== Ketol-acid reductoisomerase, chloroplastic (At3g58610) in Arabidopsis thaliana ==

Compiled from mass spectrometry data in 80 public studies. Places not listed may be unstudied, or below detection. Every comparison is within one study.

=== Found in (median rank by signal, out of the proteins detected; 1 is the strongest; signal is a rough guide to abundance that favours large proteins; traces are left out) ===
- cell suspension culture: rank 65 of 4800 (1 study)
- whole plant: rank 120 of 4600 (5 studies, 37 to 780)
- cultured cells: rank 110 of 3500 (3 studies, 22 to 230)
- seedling: rank 130 of 3800 (21 studies, middle half 96 to 190)
- seedling (Arabidopsis thaliana with Actinacidiphila bryophytorum): rank 100 of 2400 (1 study)
- seedling (Arabidopsis thaliana with Actinacidiphila cocklensis): rank 110 of 2400 (1 study)
- root: rank 210 of 4800 (7 studies, 120 to 560)
- shoot: rank 200 of 4100 (6 studies, 140 to 560)
- rosette: rank 160 of 2500 (5 studies, 72 to 230)
- leaf: rank 170 of 2100 (17 studies, middle half 150 to 390)
- mature pollen: rank 240 of 3700 (1 study)
- leaf epidermis (Arabidopsis thaliana with Fusarium graminearum): rank 270 of 3600 (1 study)
- leaf epidermis: rank 280 of 3700 (1 study)
- embryo: rank 350 of 1900 (1 study)
- dry seed: rank 510 of 2800 (1 study)
- seed: rank 580 of 1400 (3 studies, 540 to 660)
- leaf trichomes: rank 560 of 940 (1 study)

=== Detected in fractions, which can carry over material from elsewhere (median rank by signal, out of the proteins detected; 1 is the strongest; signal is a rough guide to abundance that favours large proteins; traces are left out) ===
- cell suspension culture, soluble fraction: rank 37 of 6000 (1 study)
- cotyledon, soluble fraction: rank 55 of 1800 (1 study)
- leaf, ammonium sulfate fraction: rank 65 of 1300 (1 study)
- leaf, chloroplasts: rank 110 of 1400 (1 study)
- hypocotyl, cytosol: rank 180 of 2900 (1 study)
- leaf, apoplastic fluid: rank 190 of 1300 (1 study)
- leaf, thylakoid membranes: rank 360 of 2000 (1 study)
- leaf, cell wall: rank 390 of 2300 (1 study)
- leaf apoplast, apoplastic fluid: rank 340 of 1800 (1 study)
- shoot, thylakoids: rank 420 of 2600 (1 study)
- leaf, membranes: rank 380 of 2000 (2 studies, 280 to 480)
- chloroplasts: rank 620 of 3700 (1 study)
- inflorescence, nuclei-enriched extract: rank 600 of 3200 (1 study)
- leaf apoplast, apoplastic fluid (Arabidopsis thaliana with Albugo laibachii): rank 500 of 2000 (1 study)
- seed, monosomes: rank 1000 of 6300 (1 study)
- leaf apoplast, apoplastic fluid (Arabidopsis thaliana with Albugo candida): rank 590 of 2000 (1 study)

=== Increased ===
- apoplastic cell wall-associated proteins extracted with CaCl2 from rosettes of Arabidopsis thaliana accession Col-0; cold acclimation vs non-acclimated: 2x (n=4)
- seeds of Arabidopsis thaliana Col-0; 26 h vs 6 h after imbibition: 2.4x (n=3)
- seeds of Arabidopsis thaliana accession Col-0; imbibed (48 h) vs freshly harvested seeds, polysomal fraction: 3.4x (n=3)
- seedlings of Arabidopsis thaliana Col-0; clpc1 mutant vs wild type: 1.6x (n=3)
- whole seedlings of Arabidopsis thaliana Col-0 grown 3 days in the dark; 24 h white light vs 0 h (etiolated): 1.6x (n=3)
- whole seedlings of Arabidopsis thaliana Col-0 grown 3 days in the dark; 48 h white light vs 0 h (etiolated): 2.2x (n=3)
- whole seedlings of Arabidopsis thaliana Col-0 grown 3 days in the dark; 72 h white light vs 0 h (etiolated): 2.2x (n=3)
- whole seedlings of Arabidopsis thaliana Col-0 grown 3 days in the dark; 96 h white light vs 0 h (etiolated): 2.3x (n=3)

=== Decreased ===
- Arabidopsis thaliana Col-0 plants; nitrogen starvation vs control with nitrogen: 2.1x (n=4)
- Arabidopsis thaliana plants; nitrogen starvation vs control with nitrogen, in atg5 knockout: 2.6x (n=4)
- Arabidopsis thaliana plants; nitrogen starvation vs control with nitrogen, in atg7 knockout: 2.7x (n=4)
- Arabidopsis thaliana plants; nitrogen starvation vs control with nitrogen, in atg8 nine-gene mutant: 2.6x (n=4)

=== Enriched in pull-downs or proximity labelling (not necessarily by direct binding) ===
- anti-GFP pull-downs from three-week-old Arabidopsis thaliana plants; SWP73B-YFP pull-down vs YFP-only control: 2.5x (n=6)
- anti-GFP pull-downs from three-week-old Arabidopsis thaliana plants; SWP73A-YFP pull-down vs YFP-only control: 4.4x (n=6)